== Mus musculus TNF receptor-associated factor 2 (Traf2) ==

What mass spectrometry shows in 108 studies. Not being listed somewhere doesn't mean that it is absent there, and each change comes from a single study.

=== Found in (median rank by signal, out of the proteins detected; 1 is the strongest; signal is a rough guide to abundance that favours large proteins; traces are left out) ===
ovary; no. 2600 of 7900 (1 study)
Pfa1 cells; no. 2000 of 4100 (1 study)
spinal cord macrophages; no. 2900 of 8400 (1 study)
γδT17 cells; no. 2400 of 6100 (1 study)
blood myeloid cells; no. 2400 of 6000 (1 study)
ML-1 cells; no. 2900 of 7000 (1 study)
cortical astrocytes; no. 2900 of 6500 (1 study)
NSC-34 cells; no. 2900 of 6300 (1 study)
lung adenocarcinoma cells; no. 2900 of 5500 (1 study)
naive CD4+ T cells; no. 2700 of 4500 (1 study)
B cells; no. 3300 of 6800 (2 studies, 2900 to 3700)
testis; no. 3800 of 8600 (3 studies, 2100 to 4800)
natural killer cells; no. 2800 of 4600 (2 studies, 2800 to 2900)
Th2 cells; no. 3500 of 7200 (2 studies, 3400 to 3600)
T-cell blasts; no. 2700 of 4100 (1 study)
spleen B cells; no. 3300 of 5900 (2 studies, 3200 to 3400)
N9 microglia; no. 3400 of 6300 (1 study)
CD4+ T cells; no. 3700 of 7100 (5 studies, 2800 to 4200)
microglia; no. 3600 of 6700 (2 studies, 3100 to 4100)
lymph node T cells; no. 3700 of 7000 (1 study)
activated CD4+ T cells; no. 3100 of 4800 (1 study)
intestine; no. 4000 of 8000 (1 study)
embryonic fibroblasts; no. 3900 of 7300 (8 studies, middle half 3100 to 4800)
muscle stem cells; no. 3800 of 6900 (1 study)
E0771 cells; no. 3500 of 6000 (1 study)
Th17 cells; no. 3600 of 6000 (1 study)
blood progenitor cells; no. 4200 of 8300 (1 study)
round spermatids; no. 3600 of 6100 (2 studies, 3200 to 4100)
spleen; no. 4200 of 7800 (4 studies, 3100 to 5100)
B16-F10 cells; no. 4100 of 7400 (1 study)
activated B cells; no. 4200 of 7800 (2 studies, 3600 to 4800)
thymus; no. 4300 of 7900 (2 studies, 4200 to 4400)
T cells; no. 3800 of 6100 (3 studies, 2700 to 4800)
cultured microglia; no. 4100 of 7000 (1 study)
cytotoxic T cells; no. 4000 of 6700 (4 studies, 3000 to 4300)
bone marrow; no. 4300 of 7600 (2 studies, 3500 to 5200)
bone marrow-derived macrophages; no. 4500 of 8000 (2 studies, 4000 to 5000)
CD8+ T cells; no. 4200 of 6900 (8 studies, middle half 3600 to 4400)
MutuDC cells; no. 4100 of 6400 (1 study)
C2C12 cells; no. 4300 of 7200 (1 study)
cardiac outflow tract; no. 4000 of 6200 (1 study)
AML cells; no. 3800 of 5600 (1 study)
primary myoblasts; no. 4000 of 6000 (1 study)
IMG microglial cells; no. 4600 of 7800 (2 studies, 3700 to 5500)
posterior presomitic mesoderm; no. 4500 of 7400 (1 study)
fibroblasts; no. 4700 of 7900 (1 study)
small intestine; no. 4400 of 6900 (1 study)
retina; no. 4600 of 7300 (1 study)
kidney; no. 4800 of 7500 (2 studies, 3800 to 5700)
sciatic nerve; no. 4500 of 6700 (2 studies, 4100 to 4900)
NIH-3T3 cells; no. 4500 of 6800 (2 studies, 4400 to 4700)
lung; no. 5200 of 8800 (4 studies, 3500 to 6000)
immortalized bone marrow-derived macrophages; no. 4400 of 6300 (1 study)
BV-2 cells; no. 5000 of 8100 (1 study)
subcutaneous adipose tissue; no. 5300 of 8700 (1 study)
visceral adipose tissue; no. 5400 of 8700 (1 study)
thoracic aorta; no. 5200 of 7900 (1 study)
somites; no. 5100 of 7500 (1 study)
anterior presomitic mesoderm; no. 5100 of 7500 (1 study)
liver; no. 5200 of 7800 (4 studies, 3400 to 7200)
colon epithelial cells; no. 5300 of 7700 (1 study)
glomeruli; no. 6000 of 9700 (1 study)
primary neurons; no. 6000 of 9200 (1 study)
kidney glomerulus; no. 5900 of 8800 (1 study)

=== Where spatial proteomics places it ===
cytoplasm; liver

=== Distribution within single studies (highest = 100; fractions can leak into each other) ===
fractions of neural stem cells: cytosol 100, whole 56, nucleus 13
fractions of 4T1 cells: motile vesicles 100, small extracellular vesicles 58, blebbisomes 31, large extracellular vesicles 22, down to 2800 g pellet 9

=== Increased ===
livers of 5-week-old HyD-LIR flox/flox mice | hepatocyte-specific HyD-LIR-Venus expression (Alb-Cre) vs HyD-LIR flox/flox control without Cre | 1.4x
cytoplasmic fraction of livers from 3-month-old C57BL/6 mice | hepatocyte-specific Atg7 knockout vs control | 5.7x
cultured primary mouse mast cells | IgE and IL-33 vs untreated | 1.8x (n=4)
cultured primary mouse mast cells | IL-4 and IL-33 vs untreated | 1.7x (n=4)
cultured primary mouse mast cells | IgE, IL-4 and IL-33 vs untreated | 1.8x (n=4)
MutuDC dendritic cell line from mouse | CpG vs mock | 1.6x (n=3)
pancreatic islets of female mice | beta-cell Vps41 knockout vs floxed control | 2x (n=3)
sorted male germ cells from mouse testis | zygotene vs leptotene spermatocytes | 2.2x (n=3)

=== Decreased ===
primary B cells from mouse lymph nodes | activated vs naive | 2x (n=3)
EpCAM+ colonic epithelial cells sorted from distal colon of C57BL/6 mice | wild-type C. rodentium-attached cells (6 dpi) vs uninfected | 2.2x (n=3)
EpCAM+ colonic epithelial cells sorted from distal colon of C57BL/6 mice | CRM12 C. rodentium-attached cells (6 dpi) vs uninfected | 1.7x (n=3)
EpCAM+ colonic epithelial cells sorted from distal colon of C57BL/6 mice | C. rodentium-attached vs non-attached cells, wild-type infection at 6 dpi | 2x (n=3)
EpCAM+ colonic epithelial cells sorted from distal colon of C57BL/6 mice | C. rodentium-attached vs non-attached cells, CRM12 infection at 6 dpi | 1.4x (n=3)
mouse embryonic fibroblasts and early iPSC colonies during reprogramming with Yamanaka factors | CYLD-deficient vs wild-type, day 4 of reprogramming | 1.8x (n=3)
sorted male germ cells from mouse testis | round spermatids vs late diplotene spermatocytes | 1.5x (n=3)

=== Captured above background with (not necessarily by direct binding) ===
Strep-Tactin pull-downs from LPS-expanded primary splenic B cells of mice | hCD40-OST pull-down vs wild-type untagged control, both stimulated with anti-CD40 antibody for 30 s | 3000x (n=3)
Strep-Tactin pull-downs from LPS-expanded primary splenic B cells of mice | hCD40-OST pull-down vs wild-type untagged control, both stimulated with anti-CD40 antibody for 120 s | 1800x (n=3)
Strep-Tactin pull-downs from LPS-expanded primary splenic B cells of mice | hCD40-OST pull-down vs wild-type untagged control, both stimulated with anti-CD40 antibody for 300 s | 200x (n=3)
Strep-Tactin pull-downs from LPS-expanded primary splenic B cells of mice | hCD40-OST pull-down vs wild-type untagged control, both stimulated with anti-CD40 antibody for 600 s | 1000x (n=3)
streptavidin pull-downs from prostate of mice | Avi-PLEKHS1 pull-down vs untagged control pull-down, Pten knockout | 2.6x (n=3)
tandem FLAG/Strep affinity purifications with recombinant GITR ligand from PMA/ionomycin pre-activated C57BL/6J mouse T cells | GITR ligand-stimulated signalling complex vs negative control pull-downs | quantified only in GITRL stimulated (n=3)

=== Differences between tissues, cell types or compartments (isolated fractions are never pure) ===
extracellular vesicles from mouse 4T1 breast cancer cells | MoVes vs small EVs | 1.9x higher (n=3)
extracellular vesicles from mouse 4T1 breast cancer cells | MoVes vs large EVs | 3.9x higher (n=3)
mouse neural stem cells | nucleus vs whole cell input | 4.2x lower (n=4)
mouse neural stem cells | nucleus vs cytosol | 7.5x lower (n=4)
Mus musculus T-cell blasts | TIS vs parental cell lysate | 2.6x higher (n=3)
Mus musculus T-cell blasts | exosomes vs parental cell lysate | 5.7x higher (n=3)
Mus musculus T-cell blasts | TIS vs parental cell lysate | 3.9x higher (n=3)
Mus musculus T-cell blasts | exosomes vs parental cell lysate | 1.8x higher (n=3)

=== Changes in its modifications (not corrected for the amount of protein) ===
S11 phosphorylation (P39429): mouse 3T3-L1 adipocytes differentiated in culture | TNF vs untreated, both insulin-stimulated | 2.5x higher (n=4)
S11 phosphorylation (P39429): mouse 3T3-L1 adipocytes differentiated in culture | dexamethasone vs untreated, both unstimulated | 2.5x lower (n=4)
S11 phosphorylation (P39429): ULK1/ULK2 double knockout mouse embryonic fibroblasts | human ULK1 re-expression vs vector control, both starved in HBSS | 1.8x higher (n=5)